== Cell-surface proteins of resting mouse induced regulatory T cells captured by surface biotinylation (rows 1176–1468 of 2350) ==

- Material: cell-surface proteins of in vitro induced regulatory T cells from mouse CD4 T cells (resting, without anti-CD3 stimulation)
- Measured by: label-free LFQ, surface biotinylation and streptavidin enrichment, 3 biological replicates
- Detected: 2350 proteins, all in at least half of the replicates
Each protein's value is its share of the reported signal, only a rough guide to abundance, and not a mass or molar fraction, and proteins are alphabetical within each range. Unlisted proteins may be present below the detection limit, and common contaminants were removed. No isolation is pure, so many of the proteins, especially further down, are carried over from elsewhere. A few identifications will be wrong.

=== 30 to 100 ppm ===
gene,accession,name,annotated in
Aars1,Q8BGQ7,"Alanine--tRNA ligase, cytoplasmic",cytoplasm and nucleus
Abca7,Q91V24,ATP-binding cassette sub-family A member 7,cell membrane and Golgi
Acads,Q07417,"Short-chain specific acyl-CoA dehydrogenase, mitochondrial",mitochondrion
Acsl5,Q8JZR0,Long-chain-fatty-acid--CoA ligase 5,mitochondrion and endoplasmic reticulum
Acsl6,Q91WC3,Long-chain-fatty-acid--CoA ligase 6,mitochondrion and peroxisome
Acvr1b,Q61271,Activin receptor type-1B,cell membrane
Agfg1,Q8K2K6,Arf-GAP domain and FG repeat-containing protein 1,nucleus and cytoplasmic vesicle
Agk,Q9ESW4,"Acylglycerol kinase, mitochondrial",mitochondrion
Ago2,Q8CJG0,Protein argonaute-2,cytoplasm and p-body
Agps,Q8C0I1,"Alkyldihydroxyacetonephosphate synthase, peroxisomal",peroxisome
Ak2,Q9WTP6,"Adenylate kinase 2, mitochondrial",mitochondrion
Akr1c18,Q8K023,Aldo-keto reductase family 1 member C18,cytoplasm
Aldh16a1,Q571I9,Aldehyde dehydrogenase family 16 member A1,
Aldh9a1,Q9JLJ2,4-trimethylaminobutyraldehyde dehydrogenase,cytoplasm and cytosol
Alg5,Q9DB25,Dolichyl-phosphate beta-glucosyltransferase,endoplasmic reticulum
Anxa11,P97384,Annexin A11,cytoplasm and melanosome
Anxa5,P48036,Annexin A5,
Ap3b1,Q9Z1T1,AP-3 complex subunit beta-1,cytoplasmic vesicle and clathrin-coated vesicle membrane
Ap3m1,Q9JKC8,AP-3 complex subunit mu-1,Golgi and cytoplasmic vesicle membrane
Apmap,Q9D7N9,Adipocyte plasma membrane-associated protein,membrane
Araf,P04627,Serine/threonine-protein kinase A-Raf,
Arcn1,Q5XJY5,Coatomer subunit delta,cytoplasm and Golgi
Arf6,P62331,ADP-ribosylation factor 6,cytoplasm and cytosol
Arl6ip4,Q9JM93,ADP-ribosylation factor-like protein 6-interacting protein 4,nucleus and nucleolus
Arl8a,Q8VEH3,ADP-ribosylation factor-like protein 8A,late endosome membrane and lysosome
Arl8b,Q9CQW2,ADP-ribosylation factor-like protein 8B,late endosome membrane and lysosome
Armc10,Q9D0L7,Armadillo repeat-containing protein 10,endoplasmic reticulum and mitochondrion
Asrgl1,Q8C0M9,Isoaspartyl peptidase/L-asparaginase,cytoplasm
Atad1,Q9D5T0,Outer mitochondrial transmembrane helix translocase,mitochondrion and peroxisome
Atad3a,Q925I1,ATPase family AAA domain-containing protein 3A,mitochondrion
Atp11b,Q6DFW5,Phospholipid-transporting ATPase IF,recycling endosome membrane and early endosome
Atp11c,Q9QZW0,Phospholipid-transporting ATPase 11C,cell membrane and endoplasmic reticulum
Atp2b4,Q6Q477,Plasma membrane calcium-transporting ATPase 4,membrane and cell projection
Atp6v1b2,P62814,"V-type proton ATPase subunit B, brain isoform",apical cell membrane and melanosome
Baz1b,Q9Z277,Tyrosine-protein kinase BAZ1B,nucleus
Bcl11b,Q99PV8,B-cell lymphoma/leukemia 11B,nucleus
Blmh,Q8R016,Bleomycin hydrolase,cytoplasm and cytoplasmic granule
Bop1,P97452,Ribosome biogenesis protein BOP1,nucleus and nucleolus
Brd7,O88665,Bromodomain-containing protein 7,nucleus and chromosome
Brd9,Q3UQU0,Bromodomain-containing protein 9,nucleus
Bzw2,Q91VK1,eIF5-mimic protein 1,cytoplasm
Camk2g,Q923T9,Calcium/calmodulin-dependent protein kinase type II subunit gamma,sarcoplasmic reticulum membrane
Cbx5,Q61686,Chromobox protein homolog 5,nucleus and chromosome
Ccdc47,Q9D024,PAT complex subunit CCDC47,endoplasmic reticulum and rough endoplasmic reticulum membrane
Ccdc88b,Q4QRL3,Coiled-coil domain-containing protein 88B,membrane and cytoplasm
Cd1d1/Cd1d2,P11609,Antigen-presenting glycoprotein CD1d1,cell membrane and endosome membrane
Cd27,P41272,CD27 antigen,cell membrane
Cd81,P35762,CD81 antigen,cell membrane and basolateral cell membrane
Cdkn2aip,Q8BI72,CDKN2A-interacting protein,nucleus and nucleoplasm
Cebpz,P53569,CCAAT/enhancer-binding protein zeta,nucleus
Chmp1a,Q921W0,Charged multivesicular body protein 1a,cytoplasm and endosome membrane
Cisd1,Q91WS0,CDGSH iron-sulfur domain-containing protein 1,mitochondrion
Cldnd1,Q9CQX5,Claudin domain-containing protein 1,cell junction and tight junction
Cnnm3,Q32NY4,Metal transporter CNNM3,cell membrane
Cnnm4,Q69ZF7,Metal transporter CNNM4,cell membrane
Cpsf3,Q9QXK7,Cleavage and polyadenylation specificity factor subunit 3,nucleus
Crlf3,Q9Z2L7,Cytokine receptor-like factor 3,cytoplasm
Csde1,Q91W50,Cold shock domain-containing protein E1,cytoplasm and stress granule
Csnk2a1,Q60737,Casein kinase II subunit alpha,nucleus
Ctsc,P97821,Dipeptidyl peptidase 1,lysosome
Ctss,O70370,Cathepsin S,lysosome and secreted
Ctsw,P56203,Cathepsin W,endoplasmic reticulum
Cul3,Q9JLV5,Cullin-3,nucleus and Golgi
Cybc1,Q3TYS2,Cytochrome b-245 chaperone 1,endoplasmic reticulum
Cyth4,Q80YW0,Cytohesin-4,cell membrane
Dctn1,O08788,Dynactin subunit 1,cytoplasm and cytoskeleton
Ddx20,Q9JJY4,Probable ATP-dependent RNA helicase DDX20,cytoplasm and nucleus
Ddx23,D3Z0M9,Probable ATP-dependent RNA helicase DDX23,
Ddx24,Q9ESV0,ATP-dependent RNA helicase DDX24,cytoplasm and nucleus
Ddx42,Q810A7,ATP-dependent RNA helicase DDX42,cytoplasm and nucleus
Ddx52,Q8K301,Probable ATP-dependent RNA helicase DDX52,nucleus and nucleolus
Ddx55,Q6ZPL9,ATP-dependent RNA helicase DDX55,nucleus and nucleoplasm
Ddx56,Q9D0R4,Probable ATP-dependent RNA helicase DDX56,nucleus and nucleolus
Decr1,Q9CQ62,"2,4-dienoyl-CoA reductase [(3E)-enoyl-CoA-producing], mitochondrial",mitochondrion
Def6,Q8C2K1,Differentially expressed in FDCP 6,cytoplasm and cell membrane
Degs1,O09005,Sphingolipid delta(4)-desaturase DES1,mitochondrion and endoplasmic reticulum
Dis3,Q9CSH3,Exosome complex exonuclease RRP44,cytoplasm and nucleus
Dnaja2,Q9QYJ0,DnaJ homolog subfamily A member 2,membrane
Dnajc13,G3X922,DnaJ heat shock protein family (Hsp40) member C13,
Dnm1l,Q8K1M6,Dynamin-1-like protein,cytoplasm and cytosol
Dock11,A2AF47,Dedicator of cytokinesis protein 11,
Dok1,P97465,Docking protein 1,cytoplasm and nucleus
Eed,Q921E6,Polycomb protein EED,nucleus and chromosome
Eif3e,P60229,Eukaryotic translation initiation factor 3 subunit E,cytoplasm and nucleus
Emd,O08579,Emerin,nucleus
Eml4,Q3UMY5,Echinoderm microtubule-associated protein-like 4,cytoplasm and cytoskeleton
Erlin2,Q8BFZ9,Erlin-2,endoplasmic reticulum
Exosc10,P56960,Exosome complex component 10,cytoplasm and nucleus
Exosc7,Q9D0M0,Exosome complex exonuclease RRP42,nucleus and nucleolus
Fads1,Q920L1,Acyl-CoA (8-3)-desaturase,endoplasmic reticulum and mitochondrion
Fermt1,P59113,Fermitin family homolog 1,cytoplasm and cytoskeleton
Fis1,Q9CQ92,Mitochondrial fission 1 protein,mitochondrion and peroxisome
Fkbp5,Q64378,Peptidyl-prolyl cis-trans isomerase FKBP5,cytoplasm and nucleus
Fmr1,P35922,Fragile X messenger ribonucleoprotein 1,cytoplasm and cytoplasmic ribonucleoprotein granule
Fn3krp,Q8K274,Ketosamine-3-kinase,
Gapvd1,Q6PAR5,GTPase-activating protein and VPS9 domain-containing protein 1,membrane and endosome
Gba1,P17439,Lysosomal acid glucosylceramidase,lysosome
Gbp2,Q9Z0E6,Guanylate-binding protein 2,cytoplasmic vesicle membrane and Golgi
Gimap3/Gimap5,Q99MI6,GTPase IMAP family member 3,endoplasmic reticulum
Gk/Gk2,Q64516,Glycerol kinase,mitochondrion and nucleus
Grk2,Q99MK8,Beta-adrenergic receptor kinase 1,cytoplasm and cell membrane
Grk6,O70293,G protein-coupled receptor kinase 6,membrane
Grwd1,Q810D6,Glutamate-rich WD repeat-containing protein 1,nucleus and nucleolus
H1-0,P10922,Histone H1.0,nucleus and chromosome
H2-M3,Q31093,"Histocompatibility 2, M region locus 3",
H2az2/H2az1,Q3THW5,Histone H2A.V,nucleus and chromosome
Hars1,Q61035,"Histidine--tRNA ligase, cytoplasmic",cytoplasm
Hccs,P53702,Holocytochrome c-type synthase,mitochondrion and membrane
Hira,Q61666,Protein HIRA,nucleus and pml body
Hmox2,O70252,Heme oxygenase 2,microsome membrane and endoplasmic reticulum
Iah1,Q9DB29,Isoamyl acetate-hydrolyzing esterase 1 homolog,
Ide,Q9JHR7,Insulin-degrading enzyme,cytoplasm and cytosol
Idh2,P54071,"Isocitrate dehydrogenase [NADP], mitochondrial",mitochondrion
Igsf8,Q8R366,Immunoglobulin superfamily member 8,cell membrane
Ikzf4,Q8C208,Zinc finger protein Eos,nucleus
Ilf2,Q9CXY6,Interleukin enhancer-binding factor 2,nucleus and nucleolus
Ints4,Q8CIM8,Integrator complex subunit 4,nucleus and cytoplasm
Ints9,Q8K114,Integrator complex subunit 9,nucleus and cytoplasm
Ipcef1,Q5DU31,Interactor protein for cytohesin exchange factors 1,cytoplasm and cell membrane
Iqgap2,Q3UQ44,Ras GTPase-activating-like protein IQGAP2,
Isoc1,Q91V64,Isochorismatase domain-containing protein 1,
Itga1,Q3V3R4,Integrin alpha-1,membrane
Itga5,P11688,Integrin alpha-5,cell membrane and cell junction
Itgb3,O54890,Integrin beta-3,cell membrane and cell projection
Izumo1r,Q9EQF4,Sperm-egg fusion protein Juno,cell membrane
Jak1,P52332,Tyrosine-protein kinase JAK1,endomembrane system
Kifc1,Q9QWT9,Kinesin-like protein KIFC1,nucleus and cytoplasm
Klrc1,E9QAJ6,"Killer cell lectin-like receptor subfamily C, member 1",
Kri1,Q8VDQ9,Protein KRI1 homolog,
Krr1,Q8BGA5,KRR1 small subunit processome component homolog,nucleus and nucleolus
Lgals3,P16110,Galectin-3,cytoplasm and nucleus
Lman1,Q9D0F3,Protein ERGIC-53,endoplasmic reticulum and Golgi
Lpxn,Q99N69,Leupaxin,cytoplasm and cell junction
Lrig1,P70193,Leucine-rich repeats and immunoglobulin-like domains protein 1,cell membrane
Lrrc32,G3XA59,Transforming growth factor beta activator LRRC32,cell membrane and cell surface
Lsm14a,Q8K2F8,Protein LSM14 homolog A,cytoplasm and p-body
Lsm8,Q6ZWM4,U6 snRNA-associated Sm-like protein LSm8,nucleus
Luc7l3,Q5SUF2,Luc7-like protein 3,nucleus
Macf1,Q9QXZ0,"Microtubule-actin cross-linking factor 1, isoforms 1/2/3/4",cytoplasm and cytoskeleton
Madd,Q80U28,MAP kinase-activating death domain protein,cell membrane and cytoplasm
Mapk3,Q63844,Mitogen-activated protein kinase 3,cytoplasm and nucleus
Mical1,Q8VDP3,[F-actin]-monooxygenase MICAL1,cytoplasm and cytoskeleton
Mrpl28,Q9D1B9,Large ribosomal subunit protein bL28m,mitochondrion
Mrpl30,Q9D7N6,Large ribosomal subunit protein uL30m,mitochondrion
Mrpl38,Q8K2M0,Large ribosomal subunit protein mL38,mitochondrion
Mrps11,Q9DCA2,Small ribosomal subunit protein uS11m,mitochondrion
Msh2,P43247,DNA mismatch repair protein Msh2,nucleus and chromosome
Mta3,Q924K8,Metastasis-associated protein MTA3,nucleus and cytoplasm
Myo1c,Q9WTI7,Unconventional myosin-Ic,cytoplasm and nucleus
Myo1e,E9Q634,Unconventional myosin-Ie,cytoplasm and cell junction
Myof,Q69ZN7,Myoferlin,cell membrane and nucleus
Ncapd3,Q6ZQK0,Condensin-2 complex subunit D3,nucleus
Ncapg,E9PWG6,"Non-SMC condensin I complex, subunit G",
Ndufa13,Q9ERS2,NADH dehydrogenase [ubiquinone] 1 alpha subcomplex subunit 13,mitochondrion and nucleus
Ndufa8,Q9DCJ5,NADH dehydrogenase [ubiquinone] 1 alpha subcomplex subunit 8,mitochondrion
Ndufs3,Q9DCT2,"NADH dehydrogenase [ubiquinone] iron-sulfur protein 3, mitochondrial",mitochondrion
Necap2,Q9D1J1,Adaptin ear-binding coat-associated protein 2,cytoplasmic vesicle and clathrin-coated vesicle membrane
Nek7,Q9ES74,Serine/threonine-protein kinase Nek7,nucleus and cytoplasm
Niban2,Q8R1F1,Protein Niban 2,cytoplasm and cytosol
Noc3l,Q8VI84,Nucleolar complex protein 3 homolog,nucleus and nucleolus
Nol9,Q3TZX8,Polynucleotide 5'-hydroxyl-kinase NOL9,nucleus and nucleolus
Notch1,Q01705,Neurogenic locus notch homolog protein 1,cell membrane and late endosome membrane
Nsun2,Q1HFZ0,RNA cytosine C(5)-methyltransferase NSUN2,nucleus and nucleolus
Nudc,O35685,Nuclear migration protein nudC,cytoplasm and cytoskeleton
Nudt5,Q9JKX6,ADP-sugar pyrophosphatase,nucleus
Nup214,Q80U93,Nuclear pore complex protein Nup214,nucleus and nuclear pore complex
Nup50,Q9JIH2,Nuclear pore complex protein Nup50,nucleus and nuclear pore complex
Nup88,Q8CEC0,Nuclear pore complex protein Nup88,nucleus and nuclear pore complex
Nup98,Q6PFD9,Nuclear pore complex protein Nup98-Nup96,nucleus and nuclear pore complex
Nusap1,Q9ERH4,Nucleolar and spindle-associated protein 1,cytoplasm and nucleus
Ogfr,Q99PG2,Opioid growth factor receptor,cytoplasm and nucleus
Ogt,Q8CGY8,UDP-N-acetylglucosamine--peptide N-acetylglucosaminyltransferase 110 kDa subunit,cytoplasm and nucleus
Opa1,P58281,"Dynamin-like GTPase OPA1, mitochondrial",mitochondrion
Osbpl3,Q9DBS9,Oxysterol-binding protein-related protein 3,endoplasmic reticulum and cytoplasm
Otud4,B2RRE7,OTU domain-containing protein 4,cytoplasm and nucleus
Pabpc1,P29341,Polyadenylate-binding protein 1,cytoplasm and stress granule
Pacs1,Q8K212,Phosphofurin acidic cluster sorting protein 1,Golgi
Pck2,Q8BH04,"Phosphoenolpyruvate carboxykinase [GTP], mitochondrial",mitochondrion
Pde12,Q3TIU4,"2',5'-phosphodiesterase 12",mitochondrion
Pds5a,Q6A026,Sister chromatid cohesion protein PDS5 homolog A,nucleus
Pfas,Q5SUR0,Phosphoribosylformylglycinamidine synthase,cytoplasm
Pgam5,Q8BX10,"Serine/threonine-protein phosphatase PGAM5, mitochondrial",mitochondrion
Phf5a,P83870,PHD finger-like domain-containing protein 5A,nucleus
Pi4ka,E9Q3L2,Phosphatidylinositol 4-kinase alpha,cytoplasm and cell membrane
Pip4k2c,Q91XU3,Phosphatidylinositol 5-phosphate 4-kinase type-2 gamma,endoplasmic reticulum and cytoplasm
Pmpcb,Q9CXT8,Mitochondrial-processing peptidase subunit beta,mitochondrion
Poldip2,Q91VA6,Polymerase delta-interacting protein 2,mitochondrion and nucleus
Poldip3,Q8BG81,Polymerase delta-interacting protein 3,nucleus and cytoplasm
Polr1e,Q8K202,DNA-directed RNA polymerase I subunit RPA49,nucleus and nucleolus
Pom121,Q8K3Z9,Nuclear envelope pore membrane protein POM 121,nucleus and nuclear pore complex
Pon2,Q62086,Serum paraoxonase/arylesterase 2,membrane
Por,P37040,NADPH--cytochrome P450 reductase,endoplasmic reticulum
Ppa2,Q91VM9,"Inorganic pyrophosphatase 2, mitochondrial",mitochondrion
Ppat,Q8CIH9,Amidophosphoribosyltransferase,
Ppp2ca/Ppp2cb,P63330,Serine/threonine-protein phosphatase 2A catalytic subunit alpha isoform,cytoplasm and nucleus
Prdx6,O08709,Peroxiredoxin-6,cytoplasm and lysosome
Preb,Q9WUQ2,Guanine nucleotide-exchange factor SEC12,endoplasmic reticulum and nucleus
Prex1,Q69ZK0,"Phosphatidylinositol 3,4,5-trisphosphate-dependent Rac exchanger 1 protein",cytoplasm and cytosol
Prkaa1,Q5EG47,5'-AMP-activated protein kinase catalytic subunit alpha-1,cytoplasm and nucleus
Prmt3,Q922H1,Protein arginine N-methyltransferase 3,cytoplasm and cytosol
Prrc2c,Q3TLH4,Protein PRRC2C,cytoplasm and stress granule
Psat1,Q99K85,Phosphoserine aminotransferase,
Psmd11,Q8BG32,26S proteasome non-ATPase regulatory subunit 11,
Psmd12,Q9D8W5,26S proteasome non-ATPase regulatory subunit 12,
Psme1,P97371,Proteasome activator complex subunit 1,
Psmg1,Q9JK23,Proteasome assembly chaperone 1,cytoplasm and endoplasmic reticulum
Ptgfrn,Q9WV91,Prostaglandin F2 receptor negative regulator,endoplasmic reticulum and Golgi
Ptk2b,Q9QVP9,Protein-tyrosine kinase 2-beta,cytoplasm and perinuclear region
Purb,O35295,Transcriptional regulator protein Pur-beta,nucleus
Pyhin1,Q8BV49,Pyrin and HIN domain-containing protein 1,nucleus
Q8C708,Q8C708,Transmembrane protein C16orf54 homolog,membrane
Rae1,Q8C570,mRNA export factor,cytoplasm and nucleus
Rala,P63321,Ras-related protein Ral-A,cell membrane and cleavage furrow
Ranbp1,P34022,Ran-specific GTPase-activating protein,
Rap2c,Q8BU31,Ras-related protein Rap-2c,cytoplasm and recycling endosome membrane
Rbm17,Q8JZX4,Splicing factor 45,nucleus
Rdx,P26043,Radixin,cell membrane and cytoplasm
Rexo4,Q6PAQ4,RNA exonuclease 4,nucleus and nucleolus
Rftn1,Q6A0D4,Raftlin,cell membrane and cytoplasm
Ripk1,Q60855,Receptor-interacting serine/threonine-protein kinase 1,cytoplasm and cell membrane
Ripk3,Q9QZL0,Receptor-interacting serine/threonine-protein kinase 3,cytoplasm and cytosol
Rnpep,Q8VCT3,Aminopeptidase B,secreted
Rock1,P70335,Rho-associated protein kinase 1,cytoplasm and cytoskeleton
Rprd1b,Q9CSU0,Regulation of nuclear pre-mRNA domain-containing protein 1B,nucleus
Rrp8,Q9DB85,Ribosomal RNA-processing protein 8,nucleus and nucleolus
Rtn4,Q99P72,Reticulon-4,endoplasmic reticulum and cell membrane
Runx3,Q64131,Runt-related transcription factor 3,nucleus and cytoplasm
Ruvbl2,Q9WTM5,RuvB-like 2,nucleus and nucleoplasm
Saraf,Q8R3Q0,Store-operated calcium entry-associated regulatory factor,endoplasmic reticulum
Sarnp,Q9D1J3,SAP domain-containing ribonucleoprotein,nucleus
Sars1,P26638,"Serine--tRNA ligase, cytoplasmic",cytoplasm and nucleus
Scaf1,Q5U4C3,"Splicing factor, arginine/serine-rich 19",nucleus
Sec23b,Q9D662,Protein transport protein Sec23B,cytoplasmic vesicle and copii-coated vesicle membrane
Sec24c,A0A286YDI8,"SEC24 homolog C, COPII coat complex component",
Sec63,Q8VHE0,Translocation protein SEC63 homolog,endoplasmic reticulum
Senp3,Q9EP97,Sentrin-specific protease 3,nucleus and nucleolus
Setd2,E9Q5F9,Histone-lysine N-methyltransferase SETD2,nucleus and chromosome
Sh3bp1,P55194,SH3 domain-binding protein 1,cell projection and cell junction
Sin3a,Q60520,Paired amphipathic helix protein Sin3a,nucleus and nucleolus
Sirt7,Q8BKJ9,NAD-dependent protein deacetylase sirtuin-7,nucleus and nucleolus
Slc25a24,Q8BMD8,Mitochondrial adenyl nucleotide antiporter SLC25A24,mitochondrion
Slc2a1,P17809,"Solute carrier family 2, facilitated glucose transporter member 1",cell membrane and photoreceptor inner segment
Slc39a10,Q6P5F6,Zinc transporter ZIP10,cell membrane and apical cell membrane
Slc39a14,Q75N73,Metal cation symporter ZIP14,cell membrane and apical cell membrane
Smchd1,Q6P5D8,Structural maintenance of chromosomes flexible hinge domain-containing protein 1,chromosome
Snap23,O09044,Synaptosomal-associated protein 23,cell membrane and synapse
Snrpa,Q62189,U1 small nuclear ribonucleoprotein A,nucleus
Snrpf,P62307,Small nuclear ribonucleoprotein F,cytoplasm and cytosol
Snx5,Q9D8U8,Sorting nexin-5,endosome and early endosome
Sp1,O89090,Transcription factor Sp1,nucleus and cytoplasm
Spout1,Q3UHX9,28S rRNA (uridine-N(3))-methyltransferase,cytoplasm and cytoskeleton
Sptlc1,O35704,Serine palmitoyltransferase 1,endoplasmic reticulum
Sptlc2,P97363,Serine palmitoyltransferase 2,endoplasmic reticulum
Src/Yes1,P05480,Proto-oncogene tyrosine-protein kinase Src,cell membrane and mitochondrion
Susd2,Q9DBX3,Sushi domain-containing protein 2,cell membrane
Tcea1,P10711,Transcription elongation factor A protein 1,nucleus
Tcerg1,Q8CGF7,Transcription elongation regulator 1,nucleus
Tgfb1,P04202,Transforming growth factor beta-1 proprotein,secreted and extracellular space
Tgtp1/Tgtp2,Q62293,T-cell-specific guanine nucleotide triphosphate-binding protein 1,cytoplasm and endoplasmic reticulum
Thoc2,B1AZI6,THO complex subunit 2,nucleus and cytoplasm
Timm23,Q9WTQ8,Mitochondrial import inner membrane translocase subunit Tim23,mitochondrion
Tle3,Q08122,Transducin-like enhancer protein 3,nucleus
Tm9sf2,P58021,Transmembrane 9 superfamily member 2,endosome membrane and Golgi
Tmed4,Q8R1V4,Transmembrane emp24 domain-containing protein 4,endoplasmic reticulum
Tmem43,Q9DBS1,Transmembrane protein 43,endoplasmic reticulum and nucleus
Tmx4,Q8C0L0,Thioredoxin-related transmembrane protein 4,nucleus and endoplasmic reticulum
Trap1,Q9CQN1,"Heat shock protein 75 kDa, mitochondrial",mitochondrion
Treml2,Q2LA85,Trem-like transcript 2 protein,cell membrane
Trim12a,Q99PQ1,Tripartite motif-containing protein 12A,cytoplasm
Uba2,Q9Z1F9,SUMO-activating enzyme subunit 2,cytoplasm and nucleus
Ube2n,P61089,Ubiquitin-conjugating enzyme E2 N,nucleus and cytoplasm
Umps,P13439,Uridine 5'-monophosphate synthase,
Upf2,A2AT37,Regulator of nonsense transcripts 2,cytoplasm and perinuclear region
Usp10,P52479,Ubiquitin carboxyl-terminal hydrolase 10,cytoplasm and nucleus
Usp3,Q91W36,Ubiquitin carboxyl-terminal hydrolase 3,nucleus and cytoplasm
Usp4,P35123,Ubiquitin carboxyl-terminal hydrolase 4,cytoplasm and nucleus
Usp9x,P70398,Ubiquitin carboxyl-terminal hydrolase 9X,cytoplasm and cytosol
Utp14a,Q640M1,U3 small nucleolar RNA-associated protein 14 homolog A,nucleus and nucleolus
Utp18,Q5SSI6,U3 small nucleolar RNA-associated protein 18 homolog,nucleus and nucleolus
Vps35,Q9EQH3,Vacuolar protein sorting-associated protein 35,cytoplasm and membrane
Vrk3,Q8K3G5,Serine/threonine-protein kinase VRK3,nucleus and cytoplasm
Wasf2,Q8BH43,Actin-binding protein WASF2,cytoplasm and cytoskeleton
Wdr18,Q4VBE8,WD repeat-containing protein 18,nucleus and nucleolus
Wdr37,Q8CBE3,WD repeat-containing protein 37,cytoplasm and nucleus
Wdr46,Q9Z0H1,WD repeat-containing protein 46,nucleus and nucleolus
Wdr6,Q99ME2,tRNA (34-2'-O)-methyltransferase regulator WDR6,cytoplasm
Wdr82,Q8BFQ4,WD repeat-containing protein 82,nucleus and chromosome
Xrcc5,P27641,X-ray repair cross-complementing protein 5,nucleus and nucleolus
Ybx1,P62960,Y-box-binding protein 1,cytoplasm and nucleus
Ythdf2,Q91YT7,YTH domain-containing family protein 2,cytoplasm and cytosol
Yy1,Q00899,Transcriptional repressor protein YY1,nucleus and cytoplasm
Zc3h18,Q0P678,Zinc finger CCCH domain-containing protein 18,nucleus
Zdhhc20,Q5Y5T1,Palmitoyltransferase ZDHHC20,Golgi and cell membrane